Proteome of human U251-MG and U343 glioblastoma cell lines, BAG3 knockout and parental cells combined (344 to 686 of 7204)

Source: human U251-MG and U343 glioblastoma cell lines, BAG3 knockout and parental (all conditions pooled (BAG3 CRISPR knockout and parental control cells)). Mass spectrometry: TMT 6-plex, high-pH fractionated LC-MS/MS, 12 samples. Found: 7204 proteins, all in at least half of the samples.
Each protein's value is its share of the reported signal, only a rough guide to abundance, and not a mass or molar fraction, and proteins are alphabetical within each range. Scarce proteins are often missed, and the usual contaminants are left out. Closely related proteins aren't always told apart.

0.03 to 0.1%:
gene	protein_name
AASS	Alpha-aminoadipic semialdehyde synthase, mitochondrial
ABCE1	ATP-binding cassette sub-family E member 1
ABCF1	ATP-binding cassette sub-family F member 1
ACACA	Acetyl-CoA carboxylase 1
ACADVL	Very long-chain specific acyl-CoA dehydrogenase, mitochondrial
ACIN1	Apoptotic chromatin condensation inducer in the nucleus
ACOT7	Cytosolic acyl coenzyme A thioester hydrolase
ACTR3	Actin-related protein 3
ADSS2	Adenylosuccinate synthetase isozyme 2
AFG3L2	Mitochondrial inner membrane m-AAA protease component AFG3L2
AIFM1	Apoptosis-inducing factor 1, mitochondrial
AK2	Adenylate kinase 2, mitochondrial
AK3	GTP:AMP phosphotransferase AK3, mitochondrial
AKAP12	A-kinase anchor protein 12
AKAP9	A-kinase anchor protein 9
AKR1B1	Aldo-keto reductase family 1 member B1
AKR1C3	Aldo-keto reductase family 1 member C3
ALDH3A1	Aldehyde dehydrogenase, dimeric NADP-preferring
ALDH3A2	Aldehyde dehydrogenase family 3 member A2
ALDH6A1	Methylmalonate-semialdehyde/malonate-semialdehyde dehydrogenase [acylating], mitochondrial
ALDH7A1	Alpha-aminoadipic semialdehyde dehydrogenase
ALDH9A1	4-trimethylaminobutyraldehyde dehydrogenase
ANXA4	Annexin A4
AP1G1	AP-1 complex subunit gamma-1
AP2A1	AP-2 complex subunit alpha-1
AP3D1	AP-3 complex subunit delta-1
APEH	Acylamino-acid-releasing enzyme
APEX1	DNA repair nuclease/redox regulator APEX1
ARCN1	Coatomer subunit delta
ARPC2	Actin-related protein 2/3 complex subunit 2
ASCC3	Activating signal cointegrator 1 complex subunit 3
ASPH	Aspartyl/asparaginyl beta-hydroxylase
ASS1	Argininosuccinate synthase
ATIC	Bifunctional purine biosynthesis protein ATIC
ATP5F1C	ATP synthase F(1) complex subunit gamma, mitochondrial
ATP5PD	ATP synthase peripheral stalk subunit d, mitochondrial
ATP5PO	ATP synthase peripheral stalk subunit OSCP, mitochondrial
ATP6V1A	V-type proton ATPase catalytic subunit A
ATP6V1C1	V-type proton ATPase subunit C 1
BANF1	Barrier-to-autointegration factor
BTF3	Transcription factor BTF3
BZW1	eIF5-mimic protein 2
BZW2	eIF5-mimic protein 1
CA2	Carbonic anhydrase 2
CALM3/CALM2/CALM1	Calmodulin-3
CAPN1	Calpain-1 catalytic subunit
CAPN2	Calpain-2 catalytic subunit
CAT	Catalase
CAVIN1	Caveolae-associated protein 1
CCAR2	Cell cycle and apoptosis regulator protein 2
CFL1	Cofilin-1
CLIC1	Chloride intracellular channel protein 1
CLIP1	CAP-Gly domain-containing linker protein 1
CLUH	Clustered mitochondria protein homolog
CNN3	Calponin-3
CNP	2',3'-cyclic-nucleotide 3'-phosphodiesterase
COL6A1	Collagen alpha-1(VI) chain
COPG1	Coatomer subunit gamma-1
COTL1	Coactosin-like protein
CRYAB	Alpha-crystallin B chain
CS	Citrate synthase, mitochondrial
CTNNB1	Catenin beta-1
CTNND1	Catenin delta-1
CTPS1	CTP synthase 1
CTSD	Cathepsin D
CTTN	Src substrate cortactin
CUL1	Cullin-1
CUL4B	Cullin-4B
DCTN1	Dynactin subunit 1
DDX18	ATP-dependent RNA helicase DDX18
DDX21	Nucleolar RNA helicase 2
DDX23	Probable ATP-dependent RNA helicase DDX23
DDX6	Probable ATP-dependent RNA helicase DDX6
DEK	Protein DEK
DIDO1	Death-inducer obliterator 1
DNAJA1	DnaJ homolog subfamily A member 1
DNAJA2	DnaJ homolog subfamily A member 2
DNAJC7	DnaJ homolog subfamily C member 7
DNAJC8	DnaJ homolog subfamily C member 8
DNM1L	Dynamin-1-like protein
DOCK7	Dedicator of cytokinesis protein 7
DPP3	Dipeptidyl peptidase 3
DPYSL2	Dihydropyrimidinase-related protein 2
DSTN	Destrin
ECHS1	Enoyl-CoA hydratase, mitochondrial
EEF1D	Elongation factor 1-delta
EFL1	Elongation factor-like GTPase 1
EGFR	Epidermal growth factor receptor
EHD4	EH domain-containing protein 4
EIF2A	Eukaryotic translation initiation factor 2A
EIF2AK2	Interferon-induced, double-stranded RNA-activated protein kinase
EIF2S1	Eukaryotic translation initiation factor 2 subunit 1
EIF2S3/EIF2S3B	Eukaryotic translation initiation factor 2 subunit 3
EIF3I	Eukaryotic translation initiation factor 3 subunit I
EIF3L	Eukaryotic translation initiation factor 3 subunit L
EIF4B	Eukaryotic translation initiation factor 4B
EIF5	Eukaryotic translation initiation factor 5
ENAH	Protein enabled homolog
EPB41L2	Band 4.1-like protein 2
ESYT1	Extended synaptotagmin-1
ETF1	Eukaryotic peptide chain release factor subunit 1
ETFB	Electron transfer flavoprotein subunit beta
EXOSC10	Exosome complex component 10
FANCI	Fanconi anemia group I protein
FARSB	Phenylalanine--tRNA ligase beta subunit
FEN1	Flap endonuclease 1
FKBP5	Peptidyl-prolyl cis-trans isomerase FKBP5
FLII	Protein flightless-1 homolog
FTO	Alpha-ketoglutarate-dependent dioxygenase FTO
FXR1	RNA-binding protein FXR1
G3BP1	Ras GTPase-activating protein-binding protein 1
G3BP2	Ras GTPase-activating protein-binding protein 2
GBE1	1,4-alpha-glucan-branching enzyme
GBF1	Golgi-specific brefeldin A-resistance guanine nucleotide exchange factor 1
GDI1	Rab GDP dissociation inhibitor alpha
GEMIN5	Gem-associated protein 5
GFM1	Elongation factor G, mitochondrial
GLG1	Golgi apparatus protein 1
GLOD4	Glyoxalase domain-containing protein 4
GLS	Glutaminase kidney isoform, mitochondrial
GOLGA3	Golgin subfamily A member 3
GOT1	Aspartate aminotransferase, cytoplasmic
GSN	Gelsolin
GSR	Glutathione reductase, mitochondrial
GSTM3	Glutathione S-transferase Mu 3
GSTO1	Glutathione S-transferase omega-1
H1-5	Histone H1.5
H2AZ2/H2AZ1	Histone H2A.V
HADH	Hydroxyacyl-coenzyme A dehydrogenase, mitochondrial
HARS1	Histidine--tRNA ligase, cytoplasmic
HCFC1	Host cell factor 1
HDGF	Hepatoma-derived growth factor
HEATR1	HEAT repeat-containing protein 1
HMGB2	High mobility group protein B2
HNRNPAB	Heterogeneous nuclear ribonucleoprotein A/B
HNRNPF	Heterogeneous nuclear ribonucleoprotein F
HNRNPH1	Heterogeneous nuclear ribonucleoprotein H
HNRNPUL1	Heterogeneous nuclear ribonucleoprotein U-like protein 1
HP1BP3	Heterochromatin protein 1-binding protein 3
HTATSF1	17S U2 SnRNP complex component HTATSF1
IARS2	Isoleucine--tRNA ligase, mitochondrial
IDE	Insulin-degrading enzyme
IDH1	Isocitrate dehydrogenase [NADP] cytoplasmic
IDH3A	Isocitrate dehydrogenase [NAD] subunit alpha, mitochondrial
IFI16	Gamma-interferon-inducible protein 16
IGF2BP3	Insulin-like growth factor 2 mRNA-binding protein 3
IMPDH2	Inosine-5'-monophosphate dehydrogenase 2
INF2	Inverted formin-2
IST1	IST1 homolog
ITGB4	Integrin beta-4
KIF4A	Chromosome-associated kinesin KIF4A
LAP3	Cytosol aminopeptidase
LARP1	La-related protein 1
LASP1	LIM and SH3 domain protein 1
LIMA1	LIM domain and actin-binding protein 1
LMCD1	LIM and cysteine-rich domains protein 1
LONP1	Lon protease homolog, mitochondrial
LRRC59	Leucine-rich repeat-containing protein 59
LTA4H	Leukotriene A-4 hydrolase
LYAR	Cell growth-regulating nucleolar protein
MARS1	Methionine--tRNA ligase, cytoplasmic
MAT2A	S-adenosylmethionine synthase isoform type-2
MOV10	Helicase MOV-10
MSH2	DNA mismatch repair protein Msh2
MSH6	DNA mismatch repair protein Msh6
MTA2	Metastasis-associated protein MTA2
MTDH	Protein LYRIC
MTREX	Exosome RNA helicase MTR4
MVP	Major vault protein
MYBBP1A	Myb-binding protein 1A
MYL6	Myosin light polypeptide 6
NAMPT	Nicotinamide phosphoribosyltransferase
NDUFS1	NADH-ubiquinone oxidoreductase 75 kDa subunit, mitochondrial
NIBAN2	Protein Niban 2
NLN	Neurolysin, mitochondrial
NME2/NME2P1	Nucleoside diphosphate kinase B
NNMT	Nicotinamide N-methyltransferase
NOLC1	Nucleolar and coiled-body phosphoprotein 1
NOP2	28S rRNA (cytosine(4447)-C(5))-methyltransferase
NOP56	Nucleolar protein 56
NSF	Vesicle-fusing ATPase
NSUN2	RNA cytosine C(5)-methyltransferase NSUN2
NUP153	Nuclear pore complex protein Nup153
NUP205	Nuclear pore complex protein Nup205
NUP98	Nuclear pore complex protein Nup98-Nup96
OGDH	2-oxoglutarate dehydrogenase complex component E1
OXCT1	Succinyl-CoA:3-ketoacid coenzyme A transferase 1, mitochondrial
P4HA1	Prolyl 4-hydroxylase subunit alpha-1
PABPC1/PABPC3	Polyadenylate-binding protein 1
PAFAH1B1	Platelet-activating factor acetylhydrolase IB subunit beta
PAICS	Bifunctional phosphoribosylaminoimidazole carboxylase/phosphoribosylaminoimidazole succinocarboxamide synthetase
PALLD	Palladin
PAPSS1	Bifunctional 3'-phosphoadenosine 5'-phosphosulfate synthase 1
PBRM1	Protein polybromo-1
PC	Pyruvate carboxylase, mitochondrial
PDCD11	Protein RRP5 homolog
PDE1C	Dual specificity calcium/calmodulin-dependent 3',5'-cyclic nucleotide phosphodiesterase 1C
PDIA6	Protein disulfide-isomerase A6
PDLIM5	PDZ and LIM domain protein 5
PDS5A	Sister chromatid cohesion protein PDS5 homolog A
PFAS	Phosphoribosylformylglycinamidine synthase
PFKL	ATP-dependent 6-phosphofructokinase, liver type
PFKP	ATP-dependent 6-phosphofructokinase, platelet type
PGM2	Phosphopentomutase
PHB1	Prohibitin 1
PHGDH	D-3-phosphoglycerate dehydrogenase
PITRM1	Presequence protease, mitochondrial
PLIN3	Perilipin-3
PLOD3	Multifunctional procollagen lysine hydroxylase and glycosyltransferase LH3
PLS3	Plastin-3
POLD1	DNA polymerase delta catalytic subunit
POLR2A	DNA-directed RNA polymerase II subunit RPB1
POLR2B	DNA-directed RNA polymerase II subunit RPB2
PPP2R1A	Serine/threonine-protein phosphatase 2A 65 kDa regulatory subunit A alpha isoform
PPP5C	Serine/threonine-protein phosphatase 5
PREP	Prolyl endopeptidase
PRKCSH	Glucosidase 2 subunit beta
PRPF19	Pre-mRNA-processing factor 19
PRPF6	Pre-mRNA-processing factor 6
PSAT1	Phosphoserine aminotransferase
PSMA4	Proteasome subunit alpha type-4
PSMA6	Proteasome subunit alpha type-6
PSMC3	26S proteasome regulatory subunit 6A
PSMC4	26S proteasome regulatory subunit 6B
PSMC5	26S proteasome regulatory subunit 8
PSMC6	26S proteasome regulatory subunit 10B
PSMD11	26S proteasome non-ATPase regulatory subunit 11
PSMD12	26S proteasome non-ATPase regulatory subunit 12
PSMD13	26S proteasome non-ATPase regulatory subunit 13
PSMD6	26S proteasome non-ATPase regulatory subunit 6
PSME2	Proteasome activator complex subunit 2
PTPN11	Tyrosine-protein phosphatase non-receptor type 11
PUF60	Poly(U)-binding-splicing factor PUF60
RAB3GAP2	Rab3 GTPase-activating protein non-catalytic subunit
RAB7A	Ras-related protein Rab-7a
RAI14	Ankycorbin
RALY	RNA-binding protein Raly
RANGAP1	Ran GTPase-activating protein 1
RBM12	RNA-binding protein 12
RBM28	RNA-binding protein 28
RBM39	RNA-binding protein 39
RBMX	RNA-binding motif protein, X chromosome
RCC2	Protein RCC2
RECQL	ATP-dependent DNA helicase Q1
RIF1	Telomere-associated protein RIF1
RNPEP	Aminopeptidase B
RO60	RNA-binding protein RO60
RPA1	Replication protein A 70 kDa DNA-binding subunit
RPL10/RPL10L	Large ribosomal subunit protein uL16
RPL11	Large ribosomal subunit protein uL5
RPL13A	Large ribosomal subunit protein uL13
RPL15	Large ribosomal subunit protein eL15
RPL17	Large ribosomal subunit protein uL22
RPL18	Large ribosomal subunit protein eL18
RPL21	Large ribosomal subunit protein eL21
RPL23	Large ribosomal subunit protein uL14
RPL24	Large ribosomal subunit protein eL24
RPL28	Large ribosomal subunit protein eL28
RPL29	Large ribosomal subunit protein eL29
RPL34	Large ribosomal subunit protein eL34
RPL35A	Large ribosomal subunit protein eL33
RPL9	Large ribosomal subunit protein uL6
RPLP2	Large ribosomal subunit protein P2
RPN2	Dolichyl-diphosphooligosaccharide--protein glycosyltransferase subunit 2
RPS10	Small ribosomal subunit protein eS10
RPS11	Small ribosomal subunit protein uS17
RPS12	Small ribosomal subunit protein eS12
RPS13	Small ribosomal subunit protein uS15
RPS16	Small ribosomal subunit protein uS9
RPS17	Small ribosomal subunit protein eS17
RPS18	Small ribosomal subunit protein uS13
RPS19	Small ribosomal subunit protein eS19
RPS8	Small ribosomal subunit protein eS8
RRM1	Ribonucleoside-diphosphate reductase large subunit
RSL1D1	Ribosomal L1 domain-containing protein 1
RTCB	RNA-splicing ligase RtcB homolog
RTRAF	RNA transcription, translation and transport factor protein
RUVBL1	RuvB-like 1
SAE1	SUMO-activating enzyme subunit 1
SAFB	Scaffold attachment factor B1
SART3	Spliceosome associated factor 3, U4/U6 recycling protein
SBDS	Ribosome maturation protein SBDS
SEC31A	Protein transport protein Sec31A
SEPTIN2	Septin-2
SEPTIN7	Septin-7
SEPTIN9	Septin-9
SET/SETSIP	Protein SET
SF3A1	Splicing factor 3A subunit 1
SKIC3	Superkiller complex protein 3
SLC12A2	Solute carrier family 12 member 2
SLC25A11	Mitochondrial 2-oxoglutarate/malate carrier protein
SLC25A5	ADP/ATP translocase 2
SLC3A2	Amino acid transporter heavy chain SLC3A2
SLK	STE20-like serine/threonine-protein kinase
SMARCA5	SWI/SNF-related matrix-associated actin-dependent regulator of chromatin subfamily A member 5
SMS	Spermine synthase
SNRNP70	U1 small nuclear ribonucleoprotein 70 kDa
SNRPD2	Small nuclear ribonucleoprotein Sm D2
SON	Protein SON
SRP54	Signal recognition particle subunit SRP54
SRP68	Signal recognition particle subunit SRP68
SSRP1	FACT complex subunit SSRP1
ST13/ST13P5	Hsc70-interacting protein
STRAP	Serine-threonine kinase receptor-associated protein
SUCLA2	Succinate--CoA ligase [ADP-forming] subunit beta, mitochondrial
SUCLG2	Succinate--CoA ligase [GDP-forming] subunit beta, mitochondrial
SUPT6H	Transcription elongation factor SPT6
TBCA	Tubulin-specific chaperone A
TCEA1	Transcription elongation factor A protein 1
TFRC	Transferrin receptor protein 1
THOC2	THO complex subunit 2
THOP1	Thimet oligopeptidase
THRAP3	Thyroid hormone receptor-associated protein 3
TNPO1	Transportin-1
TOMM70	Mitochondrial import receptor subunit TOM70
TPM1	Tropomyosin alpha-1 chain
TPM4	Tropomyosin alpha-4 chain
TPP2	Tripeptidyl-peptidase 2
TUBB	Tubulin beta chain
TXLNA	Alpha-taxilin
TXN	Thioredoxin
TXNDC5	Thioredoxin domain-containing protein 5
U2AF2	Splicing factor U2AF 65 kDa subunit
UAP1	UDP-N-acetylhexosamine pyrophosphorylase
UBA2	SUMO-activating enzyme subunit 2
UBTF	Nucleolar transcription factor 1
UCHL1	Ubiquitin carboxyl-terminal hydrolase isozyme L1
UGDH	UDP-glucose 6-dehydrogenase
UNC45A	Protein unc-45 homolog A
UQCRC2	Cytochrome b-c1 complex subunit 2, mitochondrial
USP14	Ubiquitin carboxyl-terminal hydrolase 14
USP5	Ubiquitin carboxyl-terminal hydrolase 5
VAPA	Vesicle-associated membrane protein-associated protein A
VBP1	Prefoldin subunit 3
VDAC2	Non-selective voltage-gated ion channel VDAC2
VPS35	Vacuolar protein sorting-associated protein 35
XPO5	Exportin-5
XPO7	Exportin-7
XRN2	5'-3' exoribonuclease 2
YWHAH	14-3-3 protein eta
YWHAQ	14-3-3 protein theta
ZFR	Zinc finger RNA-binding protein
ZNF638	Zinc finger protein 638